OLFML3, Olfactomedin like 3 in Canis lupus

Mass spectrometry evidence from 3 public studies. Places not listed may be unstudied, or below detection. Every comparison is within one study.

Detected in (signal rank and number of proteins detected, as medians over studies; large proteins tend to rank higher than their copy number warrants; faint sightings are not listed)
* bone — rank 24 of 110 (1 study)
* cerebrospinal fluid — rank 200 of 1000 (1 study)
* mammary tumor — rank 430 of 2000 (1 study)

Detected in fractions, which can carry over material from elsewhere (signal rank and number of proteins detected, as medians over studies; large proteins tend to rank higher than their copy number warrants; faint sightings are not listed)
* cerebrospinal fluid, SEC fraction 4 — rank 110 of 1100 (1 study)
* cerebrospinal fluid, SEC fraction 5 — rank 120 of 1200 (1 study)
* cerebrospinal fluid, extracellular vesicles — rank 130 of 1300 (1 study)
* cerebrospinal fluid, depleted of abundant proteins — rank 240 of 1100 (1 study)

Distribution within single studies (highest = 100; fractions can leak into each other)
* fractions of cerebrospinal fluid: SEC fraction 4 100, SEC fraction 5 77, extracellular vesicles 65, whole 36, down to depleted of abundant proteins 26